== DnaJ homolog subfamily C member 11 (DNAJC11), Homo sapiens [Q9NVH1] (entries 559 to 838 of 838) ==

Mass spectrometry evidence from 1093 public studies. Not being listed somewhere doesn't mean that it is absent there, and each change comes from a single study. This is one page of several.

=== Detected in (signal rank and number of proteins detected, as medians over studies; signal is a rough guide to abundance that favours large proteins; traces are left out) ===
• placental villi (Homo sapiens with Zika virus)	rank 2000 of 3200 (1 study)
• MUTZ-3 cells	rank 2300 of 4200 (1 study)
• NBL-S cells	rank 2200 of 3900 (1 study)
• lung endothelial cells	rank 3300 of 8500 (1 study)
• HEK293 Flp-In cells	rank 3300 of 8400 (1 study)
• umbilical vein endothelial cells	rank 2700 of 5600 (4 studies, 2000 to 2900)
• urothelial tumoroids	rank 2200 of 3800 (1 study)
• HBEC3-KT cells	rank 2400 of 4600 (1 study)
• skin fibroblasts	rank 2400 of 4400 (7 studies, 1500 to 4000)
• H1975 cells	rank 2000 of 3000 (1 study)
• intestinal epithelial cell monolayers	rank 2700 of 5500 (1 study)
• pancreatic duct-like organoids	rank 2600 of 5200 (2 studies, 1800 to 3400)
• internal thoracic artery endothelial cells	rank 2000 of 3000 (1 study)
• 451Lu cells	rank 2300 of 4000 (1 study)
• platelets	rank 2200 of 3800 (2 studies, 2100 to 2400)
• HK-2 cells (Homo sapiens with Severe acute respiratory syndrome coronavirus 2)	rank 2400 of 4300 (1 study)
• brain microvascular endothelial cells	rank 2600 of 5100 (4 studies, 2200 to 3700)
• T cells	rank 2400 of 4200 (6 studies, 1800 to 3500)
• KGN cells	rank 2300 of 4100 (3 studies, 2200 to 2400)
• iPSC-derived midbrain dopaminergic neurons	rank 3000 of 6800 (2 studies, 2300 to 3700)
• NCI-H292 cells	rank 2800 of 6000 (1 study)
• EA.hy926 cells	rank 3300 of 7900 (2 studies, 3200 to 3400)
• trophectoderm stem cells	rank 2000 of 3000 (1 study)
• OE19 cells	rank 2100 of 3200 (1 study)
• urothelial tumor cells	rank 2300 of 3700 (1 study)
• brain organoids (Homo sapiens with Oropouche virus)	rank 2700 of 5200 (1 study)
• intermediate monocytes	rank 2400 of 4100 (1 study)
• pheochromocytoma cells	rank 2200 of 3600 (1 study)
• bone marrow stromal stem cells	rank 2300 of 3700 (1 study)
• CD34+ hematopoietic stem/progenitor cells	rank 3100 of 7000 (1 study)
• meninges	rank 2100 of 3100 (1 study)
• stem cell-derived islets	rank 2600 of 4700 (1 study)
• neuroepithelial stem cells	rank 2100 of 3200 (1 study)
• HEL cells	rank 2800 of 5500 (1 study)
• KBM-7 cells	rank 3300 of 7500 (1 study)
• SK-N-SH cells (Homo sapiens with Japanese encephalitis virus)	rank 2100 of 3200 (1 study)
• SeAx cells	rank 2200 of 3500 (1 study)
• liver sinusoidal endothelial cells	rank 3100 of 6800 (1 study)
• vertebra	rank 2900 of 5700 (1 study)
• SK-N-SH cells	rank 2200 of 3300 (1 study)
• peripheral blood leukocytes	rank 2400 of 4100 (1 study)
• 2102Ep cells	rank 2200 of 3200 (1 study)
• 3D bone model	rank 2200 of 3300 (1 study)
• pluripotent stem cell-derived neurons	rank 2400 of 4100 (1 study)
• SCaBER cells	rank 2800 of 5400 (1 study)
• KARPAS-45 cells	rank 2200 of 3400 (1 study)
• HCC1937 cells	rank 2500 of 4100 (1 study)
• HCCLM3 cells	rank 2900 of 5800 (1 study)
• P12-ICHIKAWA cells	rank 2200 of 3300 (1 study)
• dermal lymphatic endothelial cells	rank 2600 of 4600 (1 study)
• HSB-2 cells	rank 2200 of 3300 (1 study)
• HFFF-TERT fibroblasts (Homo sapiens with human cytomegalovirus)	rank 3000 of 5800 (1 study)
• hematopoietic stem cells	rank 2300 of 3500 (1 study)
• H9 embryonic stem cells	rank 2600 of 4600 (1 study)
• IGROV1 cells	rank 2800 of 5200 (1 study)
• carotid atherosclerotic plaque	rank 2600 of 4400 (1 study)
• IMR-32 cells	rank 2200 of 3200 (1 study)
• Caco-2 cells	rank 2800 of 5200 (3 studies, 2000 to 2900)
• SK-HEP-1 cells	rank 2400 of 3600 (1 study)
• A549-ACE2 cells (Homo sapiens with Severe acute respiratory syndrome-related coronavirus)	rank 3000 of 5700 (1 study)
• ALL-SIL cells	rank 2200 of 3300 (1 study)
• stem cell-derived cardiomyocyte aggregates	rank 2500 of 4000 (1 study)
• SK-N-SH cells (Homo sapiens with West Nile virus)	rank 2200 of 3200 (1 study)
• A1847 cells	rank 2600 of 4400 (1 study)
• skull bone marrow	rank 2600 of 4300 (1 study)
• GAMG cells	rank 3300 of 7000 (2 studies, 2700 to 3900)
• AGS cells	rank 2900 of 5300 (3 studies, 2700 to 2900)
• LGG275 astrocytoma cells	rank 2900 of 5300 (1 study)
• JHOC-5 cells	rank 3300 of 6900 (2 studies, 3000 to 3600)
• PEER cells	rank 2300 of 3400 (1 study)
• OCI-AML2 cells	rank 3100 of 6100 (1 study)
• BJ-5ta cells	rank 3200 of 6400 (1 study)
• SK-N-SH cells (Homo sapiens with Severe acute respiratory syndrome coronavirus 2)	rank 2800 of 4600 (1 study)
• naive T cells	rank 3000 of 5400 (1 study)
• ES-2 cells	rank 2800 of 4800 (1 study)
• aortic valve	rank 2500 of 3800 (1 study)
• KM12C cells	rank 3400 of 6800 (1 study)
• head and neck squamous cell carcinoma tumor	rank 3900 of 9200 (1 study)
• HEK293T cells (Homo sapiens with Severe acute respiratory syndrome coronavirus 2)	rank 3000 of 5200 (1 study)
• patient-derived glioblastoma cells	rank 2600 of 4100 (1 study)
• SK-N-BE(2)-C cells	rank 2800 of 4700 (1 study)
• PNT1A cells	rank 3100 of 5300 (1 study)
• naive pluripotent stem cells	rank 2800 of 4300 (1 study)
• memory T cells	rank 3100 of 5500 (1 study)
• C-28/I2 cells	rank 2600 of 3800 (1 study)
• OE33 cells	rank 3200 of 5500 (1 study)
• coronary artery smooth muscle cells	rank 2700 of 3800 (1 study)
• BT40 cells	rank 3000 of 4600 (1 study)
• 1BR3-hTERT cells	rank 3800 of 7400 (1 study)
• pelvis	rank 3400 of 5400 (1 study)
• bronchial epithelial cells (Homo sapiens with Severe acute respiratory syndrome-related coronavirus)	rank 3400 of 5400 (1 study)
• myotubes	rank 3300 of 4800 (1 study)
• LX-2 cells	rank 4100 of 7300 (2 studies, 3800 to 4400)
• RCC4 cells	rank 3800 of 6300 (1 study)
• pleura	rank 3700 of 5500 (1 study)
• fibroblasts (Homo sapiens with Murine respirovirus)	rank 4200 of 7300 (1 study)
• bronchial epithelial cells (Homo sapiens with Severe acute respiratory syndrome coronavirus 2)	rank 3700 of 5400 (1 study)
• Flp-In 293 cells	rank 4600 of 7700 (1 study)
• LM2 cells	rank 4600 of 7400 (1 study)
• mammary xenograft tumor (Homo sapiens with Mus musculus)	rank 5100 of 8100 (1 study)

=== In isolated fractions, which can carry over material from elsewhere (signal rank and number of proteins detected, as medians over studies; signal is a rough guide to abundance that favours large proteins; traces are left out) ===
• NCI-H358 tumoroids, extracellular matrix extract	rank 120 of 2500 (1 study)
• SH-SY5Y cells, mitochondria	rank 150 of 3000 (1 study)
• K562 cells, mitochondria	rank 180 of 3100 (1 study)
• HCT116 cells, mitochondria	rank 200 of 1900 (2 studies, 100 to 290)
• lung adenocarcinoma cell lines, membranes	rank 250 of 2200 (1 study)
• A549 cells, nucleus	rank 210 of 1500 (1 study)
• K562 cells, SMA-resistant membranes	rank 140 of 710 (1 study)
• angular gyrus, sarkosyl-insoluble fraction	rank 480 of 7500 (1 study)
• SHEP21N cells, membranes	rank 310 of 3200 (1 study)
• foreskin fibroblasts, nucleus	rank 390 of 4500 (1 study)
• myoblasts, membranes	rank 320 of 3000 (1 study)
• angular gyrus, Sarkosyl-soluble fraction	rank 380 of 4000 (1 study)
• K562 cells, mitochondria insoluble fraction	rank 380 of 2700 (1 study)
• HEK293T cells, mitochondria	rank 400 of 2800 (3 studies, 330 to 590)
• U2OS cells, mitochondria	rank 390 of 2100 (1 study)
• middle frontal gyrus, membranes	rank 360 of 1700 (1 study)
• MOLM-13 cells, mitochondria	rank 400 of 2100 (1 study)
• U2OS cells, chromatin	rank 490 of 3100 (1 study)
• IMR-5 cells, plasma membrane	rank 600 of 4500 (1 study)
• HAP1 cells, mitochondria	rank 470 of 2700 (1 study)
• hippocampus, RIPA buffer extract	rank 590 of 4200 (1 study)
• NCI-H358 cells in decellularized lung scaffold, extracellular matrix extract (Homo sapiens with Rattus norvegicus)	rank 510 of 3000 (1 study)
• retina, RIPA buffer extract	rank 630 of 4600 (1 study)
• kidney tubulointerstitium, cellular fraction	rank 430 of 2000 (1 study)
• HEK293 cells, polysome fractions 9-10	rank 510 of 2900 (1 study)
• U2OS cells, nucleus	rank 400 of 1600 (1 study)
• K562 cells, NP-40-soluble fraction	rank 730 of 5400 (1 study)
• HL-60 cells, SMA-resistant membranes	rank 370 of 1400 (1 study)
• SK-N-BE(2)-C cells, plasma membrane	rank 710 of 4900 (1 study)
• induced pluripotent stem cells, mitochondria-enriched membranes	rank 600 of 3300 (1 study)
• SK-BR-3 cells, membranes	rank 520 of 2500 (1 study)
• Caco-2 cells, membranes	rank 540 of 2600 (1 study)
• HCT116 cells, nucleus	rank 690 of 4100 (2 studies, 420 to 960)
• HEK293 cells, mitochondria	rank 580 of 2900 (7 studies, 170 to 1100)
• iPSC-derived cortical neurons, insoluble fraction	rank 620 of 3200 (1 study)
• iPSC-derived cardiac fibroblast matrix, decellularized extracellular matrix	rank 860 of 5700 (1 study)
• glioblastoma cells, mitochondria-associated membranes	rank 1000 of 7500 (1 study)
• cerebral cortex, synaptoneurosomes	rank 880 of 5400 (1 study)
• IMR-90 cells, insoluble fraction	rank 1100 of 7300 (1 study)
• fibroblasts, mitochondria	rank 620 of 2300 (1 study)
• NCCIT cells, membranes	rank 770 of 3400 (1 study)
• HCT116 cells, membranes	rank 640 of 2400 (1 study)
• Kelly cells, plasma membrane	rank 770 of 3400 (1 study)
• glomerulus, cellular fraction	rank 640 of 2300 (1 study)
• SK-N-AS cells, plasma membrane	rank 890 of 4400 (1 study)
• K562 cells, lysosomes	rank 830 of 3700 (1 study)
• metastatic melanoma tissue, extracellular vesicles	rank 1100 of 6000 (1 study)
• AMO-1 cells, cell surface	rank 790 of 3300 (1 study)
• U2OS cells, mitochondrial membranes	rank 850 of 3600 (1 study)
• fibroblasts, organelles	rank 1200 of 6700 (1 study)
• HEK293F cells, microsomes	rank 860 of 3500 (1 study)
• RPMI 8226 cells, cell surface	rank 870 of 3400 (1 study)
• PNT2 cells, membranes	rank 830 of 3000 (1 study)
• retina, lysis buffer extract	rank 1000 of 4400 (1 study)
• neuroblastoma xenograft, plasma membrane	rank 1000 of 4500 (1 study)
• PC-3 cells, membranes	rank 1100 of 4600 (1 study)
• retinal pigment epithelium, mitochondria-enriched fraction	rank 1000 of 4100 (1 study)
• fibroblasts, organelles (Homo sapiens with Murine respirovirus)	rank 1300 of 6700 (1 study)
• HUVEC, culture medium	rank 910 of 3100 (1 study)
• spinal cord, synaptoneurosomes	rank 1200 of 5500 (1 study)
• rhabdomyosarcoma cells, membranes	rank 1100 of 4500 (1 study)
• kidney organoids, extracellular matrix	rank 1000 of 3500 (1 study)
• Huh7 cells, nucleus	rank 1100 of 4200 (1 study)
• U2OS cells, mitochondria-enriched membranes	rank 1100 of 3900 (1 study)
• naive pluripotent stem cells, chromatin	rank 1300 of 5600 (1 study)
• SH-SY5Y cells, plasma membrane	rank 1200 of 4600 (1 study)
• HEK293 cells, chromatin	rank 1300 of 4500 (1 study)
• fibroblasts, nucleus	rank 1600 of 6600 (1 study)
• engineered vascular tissue, ECM-enriched extract (guanidine)	rank 1700 of 7800 (1 study)
• fibroblasts, nucleus (Homo sapiens with Murine respirovirus)	rank 1700 of 6600 (1 study)
• HEK293F cells, nucleus	rank 1500 of 5100 (1 study)
• cerebral cortex, microvessels	rank 1700 of 6100 (1 study)
• engineered vascular tissue, soluble extract	rank 2200 of 8100 (1 study)

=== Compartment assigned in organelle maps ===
• mitochondrion	U2OS cells, NCI-H1568 cells, NCI-H1975 cells, NCI-H2009 cells, NCI-H727 cells, Flp-In 293 cells, MRC-5 cells, fibroblasts, HFFF2 cells, liver, HEK293 cells, SGBS adipocytes, THP-1 cells, iNeurons, iPSC-CMs, A549 cells

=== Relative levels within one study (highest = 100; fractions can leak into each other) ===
• HCC2157 cells 100, BT-549 cells 80, SUM185PE cells 78, MDA-MB-231 cells 76, down to MDA-MB-468 cells 54
• hepatocytes 100, hepatic stellate cells 16, Kupffer cells 12, liver sinusoidal endothelial cells 7
• SUP-B15 cells cell surface 100, BV-173 cells cell surface 92, RS4;11 cells cell surface 83, EBV B lymphoblastoid cells cell surface 66, down to REH cells cell surface 27
• HL-60 cells 100, UT-7 cells 57, HEL92.1.7 cells 56, PLB-985 cells 52, down to OCI-AML2 cells 16
• KYSE-270 cells 100, SU.86.86 cells 77, TT cells 66, COR-L24 cells 28
• fractions of trophectoderm stem cells: nanovesicles 100, whole 20
• SNU-182 cells 100, HuH-1 cells 97, HuH-6 cells 87, HepG2 cells 83, down to PH5CH hepatocytes 41
• K562 cells 100, BLM cells 62, Jurkat cells 57, NCI-H1975 cells 49, down to SK-MEL-147 cells 31
• LNCaP cells 100, K562 cells 92, Jurkat cells 84, HepG2 cells 68, down to U2OS cells 25
• SNU-182 cells 100, HuH-1 cells 97, Huh-6 cells 87, HepG2 cells 83, down to PH5CH cells 41
• astrocytes 100, GIN31 cells 80, GIN28 cells 50, GIN8 cells 44
• NIH:OVCAR-3 cells 100, CaOV3 cells 64, KURAMOCHI cells 57, OVSAHO cells 45, down to JHOC-5 cells 19
• K562 cells 100, MOLM-16 cells 96, NOMO-1 cells 38
• MCF10A cells 100, BT-549 cells 85, MDA-MB-231 cells 32
• fractions of HEK293T cells: whole 100, SEC61b-positive ER membrane vesicles 77, microsomes 39
• fractions of MDA-MB-231 cells: motile vesicles 100, blebbisomes 87, large extracellular vesicles 63, small extracellular vesicles 1

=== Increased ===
• human bone marrow-derived mesenchymal stromal cells expanded in culture; adipogenic differentiation (14 days) vs undifferentiated: 2.3x (n=5)
• 10-week cortical organoids differentiated from human induced pluripotent stem cells vs human induced pluripotent stem cells (UCLiOO017-A-1 line); cortical organoids (IDMA medium) vs undifferentiated iPSCs: 1.9x (n=3)
• 10-week cortical organoids differentiated from human induced pluripotent stem cells vs human induced pluripotent stem cells (UCLiOO017-A-1 line); cortical organoids (BrainPhys medium) vs undifferentiated iPSCs: 2x (n=3)
• human cultured cells; cysteine vs untreated: 1.9x (n=3)
• human neocortex-derived neuroepithelial stem cell cultures; 30 days of differentiation vs undifferentiated stem cells: 1.8x (n=3)
• human neocortex-derived neuroepithelial stem cell cultures; 60 days of differentiation vs undifferentiated stem cells: 2.2x (n=3)
• human neocortex-derived neuroepithelial stem cell cultures; 90 days of differentiation vs undifferentiated stem cells: 2.5x (n=3)
• human neocortex-derived neuroepithelial stem cell cultures; 120 days of differentiation vs undifferentiated stem cells: 2.3x (n=2)
• adipocytes differentiated in culture from stromal vascular fraction cells of human subcutaneous adipose tissue; rosiglitazone vs solvent control: 1.5x (n=7)
• laser-microdissected epithelial cells from human fallopian tube lesions and high-grade serous carcinoma; invasive carcinoma vs FOXJ1-negative epithelium: 1.7x (n=6)
• human gingival fibroblasts cultured in vitro; HSV-1 infection 48 h vs 0 h: 1.5x (n=3)
• human gingival fibroblasts cultured in vitro; HSV-1 infection 72 h vs 0 h: 1.6x (n=3)
• human HEK293 cells; MFN2-FLAG re-expression vs MFN2 knockout: 1.5x (n=5)
• human HEK293 wild-type cells; hypoxia (1% O2, 1 week) vs normoxia (21% O2): 2.1x (n=3)
• human Huh7 hepatoma cells; MERS-CoV infection (24 h) vs mock: 1.5x (n=3)
• H9 human embryonic stem cells differentiating into induced neurons by NGN2 induction; day 8 vs day 0 of neuronal differentiation: 1.3x (n=2)
• day-12 induced neurons derived from human H9 embryonic stem cells; ATG12 knockout vs wild type: 1.5x (n=3)
• day-12 induced neurons derived from human H9 embryonic stem cells; Torin vs untreated, in quintuple ER-phagy receptor knockout: 1.4x (n=3)
• human iPSC-derived NGN2-induced glial-free excitatory neurons (igNeurons) differentiated from iPSCs; 9 days of differentiation vs undifferentiated iPSCs: 2.1x (n=3)
• human iPSC-derived NGN2-induced glial-free excitatory neurons (igNeurons) differentiated from iPSCs; day 15 vs day 9 of differentiation: 1.6x (n=3)
• human iPSC-derived NGN2-induced glial-free excitatory neurons (igNeurons) differentiated from iPSCs; day 40 neurons vs undifferentiated iPSCs: 6.8x (n=3)
• human iPSC-derived cells carrying doxycycline-inducible NGN2, cultured feeder-free; day 14 of neuronal induction vs undifferentiated iPSCs: 1.6x (n=3)
• human induced pluripotent stem cells 201B7 vs human dermal fibroblasts HDF1388 in culture; iPSC 201B7 vs parental dermal fibroblasts: 1.8x (n=3)
• human iPSC-derived cardiomyocytes; day 60 vs day 5 of maturation, wild type: 3.1x (n=3)
• human iPSC-derived cardiomyocytes; day 60 vs day 5 of maturation, cTnC D65A mutant: 3.1x (n=3)
• human KOLF2.1J iPSCs differentiated into neurons in culture; day 7 of neuronal differentiation vs undifferentiated iPSCs: 1.7x (n=5)
• human NGN3-inducible iPSC-derived neurons (NGN3m line) differentiated in culture; day 5 vs day 0 of doxycycline-induced NGN3 differentiation: 1.7x (n=3)
• human NGN3-inducible iPSC-derived neurons (NGN3m line) differentiated in culture; day 5 vs day 3 of doxycycline-induced NGN3 differentiation: 1.5x (n=3)
• human Ff-I01 iPSCs differentiated into hepatocyte-like cells in 2D culture; day 7 of differentiation vs day 0 iPSCs: 1.6x (n=3)
• human Ff-I01 iPSCs differentiated into hepatocyte-like cells in 2D culture; day 11 of differentiation vs day 0 iPSCs: 1.5x (n=3)
• human Ff-I01 iPSCs differentiated into hepatocyte-like cells in 2D culture; day 13 of differentiation vs day 0 iPSCs: 1.7x (n=3)
• human Ff-I01 iPSCs differentiated into hepatocyte-like cells in 2D culture; day 17 of differentiation vs day 0 iPSCs: 2.2x (n=2)
• human Ff-I01 iPSCs differentiated into hepatocyte-like cells in 2D culture; day 21 of differentiation vs day 0 iPSCs: 1.7x (n=3)
• fresh-frozen tumour tissue from patients with liver or bile duct cancers; hepatocellular carcinoma vs intrahepatic cholangiocarcinoma on normal liver: 2.3x (n=6)
• human MCF7 breast cancer cells; miR-200c knockout vs wild type, both treated with 5 µM doxorubicin for 6 h: 1.7x (n=3)
• human MCF-7 breast cancer cells; 3T3-L1A-derived extracellular vesicles (2 µg/ml, 48 h) vs untreated: 1.9x (n=9)
• human MDA-MB-231 triple-negative breast cancer cells; cisplatin-resistant vs cisplatin-sensitive: 2.1x (n=3)
• human PaTu-8902 pancreatic cancer cells; 500 nM brequinar (7 days) vs DMSO: 1.5x (n=3)
• human PaTu-8902 pancreatic cancer cells; 5 uM brequinar (7 days) vs DMSO: 1.5x (n=3)
• human ReNcell neural stem cells differentiated into neurons; day 18 vs day 0 of neuronal induction, 2D culture: 1.5x (n=2)
• human ReNcell neural stem cells differentiated into neurons; day 8 vs day 0 of neuronal induction, 3D culture: 1.5x (n=2)
• human ReNcell neural stem cells differentiated into neurons; day 18 vs day 0 of neuronal induction, 3D culture: 1.6x (n=2)
• human SH-SY5Y neuroblastoma cells; retinoic acid in 10% FBS for 6 days vs undifferentiated: 2x (n=3)
• human SH-SY5Y neuroblastoma cells; retinoic acid in 3% FBS for 6 days vs undifferentiated: 1.6x (n=3)
• human SH-SY5Y neuroblastoma cells; retinoic acid then retinoic acid plus TPA in 3% FBS for 6 days vs undifferentiated: 1.5x (n=3)
• human SW620 colorectal cancer cells; oxaliplatin vs untreated, both with scramble siRNA: 2.3x (n=3)
• human SW620 colorectal cancer cells; oxaliplatin vs untreated, both with OGT knockdown: 2.6x (n=3)
• PMA-differentiated human THP-1 macrophages; MVA infection (12 h) vs mock-infected (12 h): 1.3x (n=2)
• PMA-differentiated human THP-1 macrophages vs human THP-1 cells; PMA-differentiated M0 macrophages vs undifferentiated THP-1 monocytes: 2.4x (n=3)
• human WaGa Merkel cell carcinoma cells; TA shRNA knockdown vs no knockdown, both with doxycycline for 9 days: 1.5x (n=3)
• human WaGa Merkel cell carcinoma cells; TA shRNA knockdown vs wild type (10 days): 1.7x (n=3)

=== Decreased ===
• human 22Rv1 prostate cancer cells vs human RWPE-1 benign prostate epithelial cells; 22Rv1 prostate cancer cells vs benign RWPE-1 cells, both in MEM: 2.5x (n=3)
• engineered cardiac microtissues from human embryonic stem cell-derived cardiomyocytes and fibroblasts; hESC-macrophage engraftment vs no macrophages, day 3: 1.5x (n=7)
• colon mucosa from surgical resections of humans; inflamed Crohn's disease vs non-IBD control: 1.6x (n=8)
• normal human dermal fibroblasts cultured in vitro; conversion into adipocyte-like cells vs non-converted fibroblasts: 1.8x (n=6)
• human HEK293 cells; MFN2 knockout vs wild type: 1.6x (n=5)
• human HEK293T cells; cysteine-free medium vs complete medium (24 h): 1.7x (n=4)
• human HEK293T cells; MLN4924 vs DMSO in cysteine-free medium: 1.6x (n=4)
• human HT-29 colorectal adenocarcinoma cells; 50 µM mitragynine (24 h) vs DMSO vehicle: 1.5x (n=5)
• human K029A melanoma cells; chronic BRAF-inhibitor resistant vs parental, both DMSO-treated: 1.3x (n=3)
• lysosomes isolated by Lyso-IP from human K562 CRISPRi cells (total lysosomal extract); MYLIP knockdown vs non-targeting control: 1.5x (n=3)
• liver tissue from patients with hepatocellular carcinoma; hepatocellular carcinoma tumor vs adjacent non-tumor tissue: 2.2x (n=124)
• human LNCaP prostate cancer cells vs human RWPE-1 benign prostate epithelial cells; LNCaP prostate cancer cells vs benign RWPE-1 cells, both in MEM: 2.5x (n=3)
• membrane proteins from human lung adenocarcinoma cell lines; CL1-5 cell line vs CL1-0 cell line: 2x (n=3)
• human MDA-MB-231 breast cancer cells vs human MCF-10A breast epithelial cells; MDA-MB-231 triple-negative breast cancer cells vs non-tumorigenic MCF-10A cells: 3.1x (n=9)
• human MM.1S multiple myeloma cells; E14 (1 µM, 18 h) vs DMSO: 2.4x (n=4)
• primary human myotubes differentiated in culture from skeletal muscle myoblasts in serum-free medium; IGF1 supplementation vs none, day 7 of differentiation: 1.6x (n=4)
• formalin-fixed paraffin-embedded pancreas tissue from people; pancreatoblastoma vs normal: 1.6x (n=9)
• formalin-fixed paraffin-embedded pancreas tissue from people; pancreatoblastoma vs acinar cell carcinoma: 1.6x (n=10)
• single human PC3 prostate cancer cells; cisplatin-induced drug-resistant cells vs parental: 1.8x (n=72)

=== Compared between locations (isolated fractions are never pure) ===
• extracellular vesicles isolated by density gradient from postmortem brain tissue of individuals with Alzheimer's disease; density fraction 4 (endo-lysosomal-enriched EVs) vs fraction 1 (plasma membrane-enriched EVs): 2.6x higher (n=8)
• extracellular vesicles isolated by density gradient from postmortem brain tissue of individuals with Alzheimer's disease; density fraction 7 (mitochondria-enriched EVs) vs fraction 4 (endo-lysosomal-enriched EVs): 5.9x higher (n=8)
• extracellular vesicles isolated by density gradient from postmortem brain tissue of individuals with Alzheimer's disease; density fraction 8 vs fraction 1: 36x higher (n=5)
• Homo sapiens CD4+ T cells; membrane/organelle fraction vs cytosol, resting cells: 3.2x higher (n=3)
• Homo sapiens cultured cells; nucleus vs cytoplasm in mock-infected cells: 5.5x higher (n=4)
• Homo sapiens foreskin fibroblasts; nuclear vs cytoplasmic fraction, mock-infected: 12x higher (n=3)
• Homo sapiens HEK293F cells; nuclear fraction vs cytoplasmic fraction: 7.3x higher (n=4)
• human HEK293T cells expressing cleavable epitope-tagged REEP5; microsomes vs cell lysate: 1.8x lower (n=3)
• human HEK293T cells expressing cleavable epitope-tagged SEC61b; microsomes vs cell lysate: 2.4x lower (n=3)
• Homo sapiens; hepatic stellate cells vs hepatocytes: 5.3x lower (n=3)
• Homo sapiens; HepG2 cells vs PH5CH hepatocytes: 2x higher (n=3)
• Homo sapiens; HUVECs vs iPSCs: 1.7x lower (n=3)
• Homo sapiens; KURAMOCHI vs NIHOVCAR3 cells: 1.7x lower (n=6)
• Homo sapiens; liver sinusoidal endothelial cells vs hepatocytes: 11x lower (n=3)
• extracellular vesicles from human MDA-MB-231 breast cancer cells; MoVes vs small EVs: 100x higher (n=3)
• Homo sapiens; hSYN1::dTomato+ neurons vs SOX2::EGFP+ progenitors at day 90: 1.5x higher (n=3)
• Homo sapiens; hSYN1::dTomato+ neurons vs SOX2::EGFP+ progenitors at day 120: 1.3x higher (n=3)
• Homo sapiens; skull vs pelvis: 1.5x higher (n=15)
• Homo sapiens trophectoderm stem cells; extruded nanovesicles vs whole cell lysate: 3.9x higher (n=5)
• laser-microdissected formalin-fixed post-mortem human brain tissue; white matter vs cortex in control brain: 1.7x lower (n=3)